Title: Glycine max GLYMA_06G149100 – Alginate lyase 2 domain-containing protein

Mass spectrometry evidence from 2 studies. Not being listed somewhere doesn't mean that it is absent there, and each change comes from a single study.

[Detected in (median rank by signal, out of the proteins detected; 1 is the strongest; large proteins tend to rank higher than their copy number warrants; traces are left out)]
* tofu  rank 220 of 1300 (1 study)
* miso (microbial community with Glycine max)  rank 630 of 1200 (1 study)
* alternative protein food  rank 1300 of 4300 (1 study)